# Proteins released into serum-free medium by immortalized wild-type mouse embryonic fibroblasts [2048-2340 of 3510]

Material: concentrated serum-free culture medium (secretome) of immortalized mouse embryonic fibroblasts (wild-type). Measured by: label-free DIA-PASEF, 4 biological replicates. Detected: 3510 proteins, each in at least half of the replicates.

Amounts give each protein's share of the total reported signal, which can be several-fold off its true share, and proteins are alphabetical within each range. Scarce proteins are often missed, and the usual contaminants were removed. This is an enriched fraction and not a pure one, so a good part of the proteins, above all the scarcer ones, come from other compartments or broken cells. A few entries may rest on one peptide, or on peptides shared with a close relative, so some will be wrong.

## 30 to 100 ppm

| gene | protein | usual location |
| --- | --- | --- |
| Acbd3 | Golgi resident protein GCP60 | Golgi and mitochondrion |
| Ado | 2-aminoethanethiol dioxygenase |  |
| Aldh1l2 | Mitochondrial 10-formyltetrahydrofolate dehydrogenase | mitochondrion |
| Alkbh3 | Alpha-ketoglutarate-dependent dioxygenase alkB homolog 3 | nucleus and cytoplasm |
| ARGLU1 | Arginine and glutamate-rich protein 1 | nucleus and chromosome |
| Arhgef2 | Rho guanine nucleotide exchange factor 2 | cytoplasm and cytoskeleton |
| Birc6 | Dual E2 ubiquitin-conjugating enzyme/E3 ubiquitin-protein ligase BIRC6 | Golgi and endosome |
| C1rl | Complement C1r subcomponent-like protein | secreted |
| Cd47 | Leukocyte surface antigen CD47 | cell membrane |
| Cdh11 | Cadherin-11 | cell membrane |
| Cdk6 | Cyclin-dependent kinase 6 | cytoplasm and nucleus |
| Cdkn2c | Cyclin-dependent kinase 4 inhibitor C |  |
| Ciao1 | Probable cytosolic iron-sulfur protein assembly protein CIAO1 | cytoplasm |
| Cks2 | Cyclin-dependent kinases regulatory subunit 2 |  |
| Crip2 | Cysteine-rich protein 2 |  |
| Cyb5a | Cytochrome b5 | endoplasmic reticulum and microsome membrane |
| DNAJA2 | DnaJ homolog subfamily A member 2 | membrane |
| Dnajc9 | DnaJ homolog subfamily C member 9 | nucleus and cytoplasm |
| Dtymk | Thymidylate kinase |  |
| Efhd2 | EF-hand domain-containing protein D2 | membrane raft |
| Eml1 | Echinoderm microtubule-associated protein-like 1 | cytoplasm and perinuclear region |
| Exosc2 | Exosome complex component RRP4 | cytoplasm and nucleus |
| Gbp2 | Guanylate-binding protein 2 | cytoplasmic vesicle membrane and Golgi |
| Gins2 | DNA replication complex GINS protein PSF2 | nucleus and chromosome |
| Golph3 | Golgi phosphoprotein 3 | Golgi and mitochondrion |
| Gsdmd | Gasdermin-D | cytoplasm and cytosol |
| H1-5 | Histone H1.5 | nucleus and chromosome |
| Hspa14 | Heat shock 70 kDa protein 14 | cytoplasm and cytosol |
| Idua | Alpha-L-iduronidase | lysosome |
| Iws1 | Protein IWS1 homolog | nucleus |
| Lrp6 | Low-density lipoprotein receptor-related protein 6 | cell membrane and endoplasmic reticulum |
| Msra | Mitochondrial peptide methionine sulfoxide reductase | mitochondrion and cytoplasm |
| Nolc1 | Nucleolar and coiled-body phosphoprotein 1 | nucleus and nucleolus |
| Nudt5 | ADP-sugar pyrophosphatase | nucleus |
| Nup214 | Nuclear pore complex protein Nup214 | nucleus and nuclear pore complex |
| Pcid2 | PCI domain-containing protein 2 | cytoplasm and nucleus |
| Pdcd6 | Programmed cell death protein 6 | endoplasmic reticulum and cytoplasmic vesicle |
| Pdxp | Chronophin | cytoplasm and cytosol |
| Pgpep1 | Pyroglutamyl-peptidase 1 | cytoplasm |
| Ppif | Peptidyl-prolyl cis-trans isomerase F, mitochondrial | mitochondrion |
| Ppil4 | Peptidyl-prolyl cis-trans isomerase-like 4 | nucleus |
| Prrc2a | Protein PRRC2A | cytoplasm and nucleus |
| Pym1 | Partner of Y14 and mago | cytoplasm and nucleus |
| Rabif | Guanine nucleotide exchange factor MSS4 |  |
| Rras | Ras-related protein R-Ras | cell membrane |
| Serpina10 | Protein Z-dependent protease inhibitor | secreted |
| Serpinb1a | Leukocyte elastase inhibitor A | secreted and cytoplasm |
| Setd3 | Actin-histidine N-methyltransferase | cytoplasm and nucleus |
| Sf3b5 | Splicing factor 3B subunit 5 | nucleus |
| Snx1 | Sorting nexin-1 | endosome membrane and Golgi |
| Snx4 | Sorting nexin-4 | early endosome and early endosome membrane |
| Spag7 | Sperm-associated antigen 7 | nucleus |
| Stx6 | Syntaxin-6 | Golgi and recycling endosome membrane |
| Sumf1 | Formylglycine-generating enzyme | endoplasmic reticulum |
| Sumf2 | Inactive C-alpha-formylglycine-generating enzyme 2 | endoplasmic reticulum |
| Supt5h | Transcription elongation factor SPT5 | nucleus |
| Tbl1x | F-box-like/WD repeat-containing protein TBL1X | nucleus |
| Thrap3 | Thyroid hormone receptor-associated protein 3 | nucleus and nucleoplasm |
| Tuba4a | Tubulin alpha-4A chain | cytoplasm and cytoskeleton |
| Ube2c | Ubiquitin-conjugating enzyme E2 C |  |
| Xpot | Exportin-T | nucleus and cytoplasm |
| Znf638 | Zinc finger protein 638 | nucleus |

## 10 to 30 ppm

| gene name | protein name | usual location |
| --- | --- | --- |
| Acin1 | Apoptotic chromatin condensation inducer in the nucleus | nucleus and nucleoplasm |
| ACTN2 | Alpha-actinin-2 | cytoplasm and myofibril |
| Actr10 | Actin-related protein 10 | cytoplasm and cytoskeleton |
| Adamts4 | A disintegrin and metalloproteinase with thrombospondin motifs 4 | secreted and extracellular space |
| Add1 | Alpha-adducin | cytoplasm and cytoskeleton |
| Ago1 | Protein argonaute-1 | cytoplasm and p-body |
| Ahcyl2 | Putative adenosylhomocysteinase 3 | cytoplasm and microsome |
| Akr1b7 | Aldo-keto reductase family 1 member B7 | cytoplasm |
| Anln | Anillin | nucleus and cytoplasm |
| Anxa11 | Annexin A11 | cytoplasm and melanosome |
| Anxa4 | Annexin A4 | zymogen granule membrane |
| ARL2BP | ADP-ribosylation factor-like protein 2-binding protein | cytoplasm and mitochondrion |
| Atp1a1 | Sodium/potassium-transporting ATPase subunit alpha-1 | cell membrane and basolateral cell membrane |
| Babam1 | BRISC and BRCA1-A complex member 1 | cytoplasm and nucleus |
| Bicd2 | Protein bicaudal D homolog 2 | Golgi and cytoplasm |
| Bpnt2 | Golgi-resident adenosine 3',5'-bisphosphate 3'-phosphatase | Golgi |
| BUD31 | Protein BUD31 homolog | nucleus |
| C1qtnf5 | Complement C1q tumor necrosis factor-related protein 5 | secreted |
| Camk1d | Calcium/calmodulin-dependent protein kinase type 1D | cytoplasm and nucleus |
| Cask | Peripheral plasma membrane protein CASK | nucleus and cytoplasm |
| Ccdc25 | Coiled-coil domain-containing protein 25 | cell membrane and endomembrane system |
| Ccdc6 | Coiled-coil domain-containing protein 6 | cytoplasm and cytoskeleton |
| Cd34 | Hematopoietic progenitor cell antigen CD34 | membrane |
| Cep170 | Centrosomal protein of 170 kDa | cytoplasm and cytoskeleton |
| Cert1 | Ceramide transfer protein | cytoplasm and Golgi |
| CFAP20 | Cilia- and flagella-associated protein 20 | nucleus and cytoplasm |
| Cgref1 | Cell growth regulator with EF hand domain protein 1 | secreted |
| Chst1 | Carbohydrate sulfotransferase 1 | Golgi |
| Chst15 | Carbohydrate sulfotransferase 15 | Golgi |
| Cnot3 | CCR4-NOT transcription complex subunit 3 | nucleus and cytoplasm |
| Coa6 | Cytochrome c oxidase assembly factor 6 homolog | mitochondrion |
| Coa7 | Cytochrome c oxidase assembly factor 7 | mitochondrion |
| Commd10 | COMM domain-containing protein 10 | cytoplasm and nucleus |
| Cryzl1 | Quinone oxidoreductase-like protein 1 | early endosome |
| Cstf2 | Cleavage stimulation factor subunit 2 | nucleus |
| Ctbp1 | C-terminal-binding protein 1 | cytoplasm and nucleus |
| Cwc27 | Spliceosome-associated protein CWC27 homolog | nucleus |
| Cxcl1 | Growth-regulated alpha protein | secreted |
| Cxcl12 | Stromal cell-derived factor 1 | secreted |
| Dazap1 | DAZ-associated protein 1 | cytoplasm and nucleus |
| Dhps | Deoxyhypusine synthase |  |
| Diaph1 | Protein diaphanous homolog 1 | cell membrane and cell projection |
| Dip2b | Disco-interacting protein 2 homolog B | cell projection and dendrite |
| Dnajc2 | DnaJ homolog subfamily C member 2 | nucleus and cytoplasm |
| Dnajc24 | DnaJ homolog subfamily C member 24 | cytoplasm and cytoskeleton |
| Dnph1 | 5-hydroxymethyl-dUMP N-hydrolase | cytoplasm and nucleus |
| DRAP1 | Dr1-associated corepressor | nucleus |
| Dst | Dystonin | cytoplasm and cytoskeleton |
| Dtd1 | D-aminoacyl-tRNA deacylase 1 | nucleus and cytoplasm |
| Dusp3 | Dual specificity protein phosphatase 3 | nucleus and cytoplasm |
| Ech1 | Delta(3,5)-Delta(2,4)-dienoyl-CoA isomerase, mitochondrial | mitochondrion and peroxisome |
| Eef1akmt1 | EEF1A lysine methyltransferase 1 | cytoplasm |
| Eif2b2 | Translation initiation factor eIF2B subunit beta | cytoplasm and cytosol |
| Elp2 | Elongator complex protein 2 | cytoplasm and nucleus |
| Enpp2 | Autotaxin | secreted |
| Entpd6 | Ectonucleoside triphosphate diphosphohydrolase 6 | Golgi and secreted |
| Eps8 | Epidermal growth factor receptor kinase substrate 8 | cytoplasm and cell cortex |
| Eps8l2 | Epidermal growth factor receptor kinase substrate 8-like protein 2 | cytoplasm and cell projection |
| Exosc4 | Exosome complex component RRP41 | cytoplasm and nucleus |
| FAM120A | Constitutive coactivator of PPAR-gamma-like protein 1 | cytoplasm and cell membrane |
| Fam91a1 | Protein FAM91A1 | Golgi and cytoplasmic vesicle |
| Fblim1 | Filamin-binding LIM protein 1 | cell junction and focal adhesion |
| Fbxo22 | F-box only protein 22 | cytoplasm and myofibril |
| Fbxo3 | F-box only protein 3 | nucleus |
| FBXO4 | F-box only protein 4 | cytoplasm |
| Fbxo6 | F-box only protein 6 | cytoplasm |
| Flrt2 | Leucine-rich repeat transmembrane protein FLRT2 | cell membrane and endoplasmic reticulum |
| Fmr1 | Fragile X messenger ribonucleoprotein 1 | cytoplasm and cytoplasmic ribonucleoprotein granule |
| Fxn | Frataxin, mitochondrial | mitochondrion and cytoplasm |
| Gabarap | Gamma-aminobutyric acid receptor-associated protein | cytoplasmic vesicle and autophagosome membrane |
| GATM | Glycine amidinotransferase, mitochondrial | mitochondrion |
| Gchfr | GTP cyclohydrolase 1 feedback regulatory protein | nucleus and cytoplasm |
| Gdf11 | Growth/differentiation factor 11 | secreted |
| GID8 | Glucose-induced degradation protein 8 homolog | cytoplasm and nucleus |
| Gins3 | DNA replication complex GINS protein PSF3 | nucleus and chromosome |
| Gipc1 | PDZ domain-containing protein GIPC1 | cytoplasm and membrane |
| Glrx5 | Glutaredoxin-related protein 5, mitochondrial | mitochondrion |
| Gnaq | Guanine nucleotide-binding protein G(q) subunit alpha | cell membrane and Golgi |
| GNB2 | Guanine nucleotide-binding protein G(I)/G(S)/G(T) subunit beta-2 | cytoplasm and perinuclear region |
| Gnpnat1 | Glucosamine 6-phosphate N-acetyltransferase | Golgi and endosome membrane |
| Gopc | Golgi-associated PDZ and coiled-coil motif-containing protein | cytoplasm and Golgi |
| Gorasp2 | Golgi reassembly-stacking protein 2 | Golgi and endoplasmic reticulum |
| Gtf2f1 | General transcription factor IIF subunit 1 | nucleus |
| Gtf2f2 | General transcription factor IIF subunit 2 | nucleus |
| Gtf2i | General transcription factor II-I | cytoplasm and nucleus |
| Gvin1 | Interferon-induced very large GTPase 1 | cytoplasm and cytosol |
| Hal | Histidine ammonia-lyase |  |
| Hilpda | Hypoxia-inducible lipid droplet-associated protein | lipid droplet and secreted |
| Hmbs | Porphobilinogen deaminase | cytoplasm and cytosol |
| Hmgn5 | High mobility group nucleosome-binding domain-containing protein 5 | nucleus |
| Hnrnpul1 | Heterogeneous nuclear ribonucleoprotein U-like protein 1 | nucleus |
| Hypk | Huntingtin-interacting protein K | nucleus and cytoplasm |
| Ids | Iduronate 2-sulfatase | lysosome |
| Ifi35 | Interferon-induced 35 kDa protein homolog | cytoplasm and nucleus |
| Igbp1 | Immunoglobulin-binding protein 1 | cytoplasm |
| Iscu | Iron-sulfur cluster assembly enzyme ISCU | mitochondrion |
| Itch | E3 ubiquitin-protein ligase Itchy | cell membrane and cytoplasm |
| KCTD5 | BTB/POZ domain-containing protein KCTD5 | cytoplasm and cytosol |
| Kifbp | KIF-binding protein | cytoplasm and cytoskeleton |
| Klc2 | Kinesin light chain 2 | cytoplasm and cytoskeleton |
| Lama1 | Laminin subunit alpha-1 | secreted and extracellular space |
| LAMTOR1 | Ragulator complex protein LAMTOR1 | lysosome and late endosome membrane |
| Layn | Layilin | membrane |
| Lcn2 | Neutrophil gelatinase-associated lipocalin | secreted and cytoplasmic granule lumen |
| Leo1 | RNA polymerase-associated protein LEO1 | nucleus |
| Lims1 | LIM and senescent cell antigen-like-containing domain protein 1 | cell junction and focal adhesion |
| Lipa | Lysosomal acid lipase/cholesteryl ester hydrolase | lysosome |
| Lrpap1 | Alpha-2-macroglobulin receptor-associated protein | rough endoplasmic reticulum lumen and endoplasmic reticulum |
| LRRC14 | Leucine-rich repeat-containing protein 14 | cytoplasm |
| Ltbp2 | Latent-transforming growth factor beta-binding protein 2 | secreted and extracellular space |
| Luc7l | Putative RNA-binding protein Luc7-like 1 |  |
| Ly6a | Lymphocyte antigen 6A-2/6E-1 | cell membrane |
| Ly75 | Lymphocyte antigen 75 | membrane |
| Lypla1 | Acyl-protein thioesterase 1 | cytoplasm and cell membrane |
| Lypla2 | Acyl-protein thioesterase 2 | cytoplasm |
| MAP1LC3A | Microtubule-associated protein 1 light chain 3 alpha | endomembrane system and cytoplasmic vesicle |
| Metap1 | Methionine aminopeptidase 1 | cytoplasm |
| Mettl1 | tRNA (guanine-N(7)-)-methyltransferase | nucleus |
| Mettl21A | Protein N-lysine methyltransferase METTL21A | cytoplasm |
| Mpp1 | 55 kDa erythrocyte membrane protein | cell membrane and cell projection |
| Mt1 | Metallothionein-1 |  |
| Mthfd2 | Bifunctional methylenetetrahydrofolate dehydrogenase/cyclohydrolase, mitochondrial | mitochondrion |
| Mvd | Diphosphomevalonate decarboxylase | cytoplasm |
| MYCBP | c-Myc-binding protein | cytoplasm and nucleus |
| Myef2 | Myelin expression factor 2 | nucleus |
| Myo18a | Unconventional myosin-XVIIIa | Golgi and cytoplasm |
| Nccrp1 | F-box only protein 50 | cytoplasm |
| Ndrg3 | Protein NDRG3 |  |
| Nlgn4l | Neuroligin 4-like | cell membrane and postsynaptic cell membrane |
| Nop58 | Nucleolar protein 58 | nucleus and nucleolus |
| Npm3 | Nucleoplasmin-3 | nucleus and nucleolus |
| Npr3 | Atrial natriuretic peptide receptor 3 | cell membrane |
| Nrbp1 | Nuclear receptor-binding protein | cytoplasm and cell cortex |
| Nsg1 | Neuronal vesicle trafficking-associated protein 1 | membrane and Golgi |
| Nucks1 | Nuclear ubiquitous casein and cyclin-dependent kinase substrate 1 | nucleus and chromosome |
| Nudt4 | Diphosphoinositol polyphosphate phosphohydrolase 2 | cytoplasm |
| Ogfod1 | Prolyl 3-hydroxylase OGFOD1 | cytoplasm and nucleus |
| Pacsin3 | Protein kinase C and casein kinase II substrate protein 3 | cytoplasm and cell membrane |
| Parvb | Beta-parvin | cell junction and focal adhesion |
| Pcdhga4 | Protocadherin gamma-A4 | cell membrane |
| Pck2 | Phosphoenolpyruvate carboxykinase [GTP], mitochondrial | mitochondrion |
| Pdgfra | Platelet-derived growth factor receptor alpha | cell membrane and cell projection |
| Pdpk1 | 3-phosphoinositide-dependent protein kinase 1 | cytoplasm and nucleus |
| Pex39 | Peroxisomal biogenesis factor 39 | peroxisome |
| Pex5 | Peroxisomal targeting signal 1 receptor | cytoplasm and cytosol |
| Phldb2 | Pleckstrin homology-like domain family B member 2 | cytoplasm and membrane |
| Pir | Pirin | nucleus and cytoplasm |
| Plaur | Urokinase plasminogen activator surface receptor | cell membrane and secreted |
| Plcg1 | 1-phosphatidylinositol 4,5-bisphosphate phosphodiesterase gamma-1 | cell projection and lamellipodium |
| Plscr3 | Phospholipid scramblase 3 | mitochondrion and nucleus |
| Pof1b | Protein POF1B | cell junction and tight junction |
| Poglut2 | Protein O-glucosyltransferase 2 | endoplasmic reticulum |
| Polr2g | DNA-directed RNA polymerase II subunit RPB7 | nucleus |
| Ppa2 | Inorganic pyrophosphatase 2, mitochondrial | mitochondrion |
| Ppfibp1 | Liprin-beta-1 | cytoplasm and cell cortex |
| Ppp4r1 | Serine/threonine-protein phosphatase 4 regulatory subunit 1 |  |
| Prepl | Prolyl endopeptidase-like | cytoplasm and cytosol |
| Prkaa1 | 5'-AMP-activated protein kinase catalytic subunit alpha-1 | cytoplasm and nucleus |
| Prkag1 | 5'-AMP-activated protein kinase subunit gamma-1 |  |
| Prmt7 | Protein arginine N-methyltransferase 7 | cytoplasm and cytosol |
| Prpf31 | U4/U6 small nuclear ribonucleoprotein Prp31 | nucleus and cajal body |
| Prpsap2 | Phosphoribosyl pyrophosphate synthase-associated protein 2 |  |
| Ptrhd1 | Putative peptidyl-tRNA hydrolase PTRHD1 |  |
| Pus1 | Pseudouridylate synthase 1 homolog | nucleus and cytoplasm |
| Pxk | PX domain-containing protein kinase-like protein | cytoplasm and cell membrane |
| Pycr3 | Pyrroline-5-carboxylate reductase 3 | cytoplasm |
| Qsox2 | Sulfhydryl oxidase 2 | membrane |
| Rala | Ras-related protein Ral-A | cell membrane and cleavage furrow |
| Rap1gds1 | Rap1 GTPase-GDP dissociation stimulator 1 | cytoplasm and cytosol |
| Rbm14 | RNA-binding protein 14 | nucleus and nucleolus |
| Rigi | Antiviral innate immune response receptor RIG-I | cytoplasm and cell projection |
| Ripk1 | Receptor-interacting serine/threonine-protein kinase 1 | cytoplasm and cell membrane |
| Rnf40 | E3 ubiquitin-protein ligase BRE1B | nucleus |
| RO60 | RNA-binding protein Ro60 | cytoplasm |
| Rpap3 | RNA polymerase II-associated protein 3 |  |
| Rpe | Ribulose-phosphate 3-epimerase |  |
| RPL22L1 | Ribosomal protein eL22-like |  |
| Rprd1b | Regulation of nuclear pre-mRNA domain-containing protein 1B | nucleus |
| Rps6ka3 | Ribosomal protein S6 kinase alpha-3 | nucleus and cytoplasm |
| Rwdd4 | RWD domain-containing protein 4 |  |
| Scrib | Protein scribble homolog | cell membrane and cell junction |
| Sdf2 | Stromal cell-derived factor 2 | secreted |
| Sec23ip | SEC23-interacting protein | cytoplasmic vesicle and copii-coated vesicle membrane |
| Selenof | Selenoprotein F | endoplasmic reticulum |
| Sema7a | Semaphorin-7A | cell membrane |
| Sh3bp1 | SH3 domain-binding protein 1 | cell projection and cell junction |
| Slc44a1 | Choline transporter-like protein 1 | cell membrane and mitochondrion |
| Smad4 | Mothers against decapentaplegic homolog 4 | cytoplasm and nucleus |
| Smarcc2 | SWI/SNF complex subunit SMARCC2 | nucleus |
| SNU13 | NHP2-like protein 1 | nucleus and nucleolus |
| Snw1 | SNW domain-containing protein 1 | nucleus |
| Snx6 | Sorting nexin-6 | early endosome membrane and cytoplasmic vesicle |
| Srrm1 | Serine/arginine repetitive matrix protein 1 | nucleus |
| Stag1 | Cohesin subunit SA-1 | nucleus and chromosome |
| Stam | Signal transducing adapter molecule 1 | cytoplasm and early endosome membrane |
| Stam2 | Signal transducing adapter molecule 2 | cytoplasm and early endosome membrane |
| Stat3 | Signal transducer and activator of transcription 3 | cytoplasm and nucleus |
| Stk3 | Serine/threonine-protein kinase 3 | cytoplasm and nucleus |
| Strn | Striatin | cytoplasm and membrane |
| Tars3 | Threonine--tRNA ligase 2, cytoplasmic | cytoplasm and nucleus |
| Timm10 | Mitochondrial import inner membrane translocase subunit Tim10 | mitochondrion |
| Timm8b | Mitochondrial import inner membrane translocase subunit Tim8 B | mitochondrion |
| Timp3 | Metalloproteinase inhibitor 3 | secreted and extracellular space |
| Tmem176b | Transmembrane protein 176B | nucleus |
| Tnpo2 | Transportin-2 | cytoplasm and nucleus |
| Tom1 | Target of Myb1 membrane trafficking protein | cytoplasm and endosome membrane |
| Top1 | DNA topoisomerase 1 | nucleus and nucleolus |
| Triobp | TRIO and F-actin-binding protein | nucleus and cytoplasm |
| Txn2 | Thioredoxin, mitochondrial | mitochondrion |
| Uba5 | Ubiquitin-like modifier-activating enzyme 5 | cytoplasm and nucleus |
| Uba6 | Ubiquitin-like modifier-activating enzyme 6 |  |
| Ubap2 | Ubiquitin-associated protein 2 | nucleus and chromosome |
| UBE2S | Ubiquitin-conjugating enzyme E2 S |  |
| Ubqln1 | Ubiquilin-1 | nucleus and cytoplasm |
| Ubr2 | E3 ubiquitin-protein ligase UBR2 | nucleus and chromosome |
| Ubxn6 | UBX domain-containing protein 6 | cytoplasm and cytosol |
| Upf1 | Regulator of nonsense transcripts 1 | cytoplasm and p-body |
| Usp10 | Ubiquitin carboxyl-terminal hydrolase 10 | cytoplasm and nucleus |
| Vamp8 | Vesicle-associated membrane protein 8 | lysosome and late endosome membrane |
| Vps36 | Vacuolar protein-sorting-associated protein 36 | cytoplasm and endosome |
| Vps37b | Vacuolar protein sorting-associated protein 37B | late endosome membrane |
| Vps37c | Vacuolar protein sorting-associated protein 37C | late endosome membrane |
| Vwa5b2 | von Willebrand factor A domain-containing protein 5B2 |  |
| WASHC3 | WASH complex subunit 3 | early endosome |
| Wdr4 | tRNA (guanine-N(7)-)-methyltransferase non-catalytic subunit WDR4 | nucleus and chromosome |
| Wdr45b | WD repeat domain phosphoinositide-interacting protein 3 | preautophagosomal structure and lysosome |
| WDR48 | WD repeat-containing protein 48 | nucleus and cytoplasm |
| Wipf2 | WAS/WASL-interacting protein family member 2 | cytoplasm and cytoskeleton |
| Ythdf2 | YTH domain-containing family protein 2 | cytoplasm and cytosol |
| Znf706 | Zinc finger protein 706 | cytoplasm and nucleus |
| Zng1 | Zinc-regulated GTPase metalloprotein activator 1 | nucleus |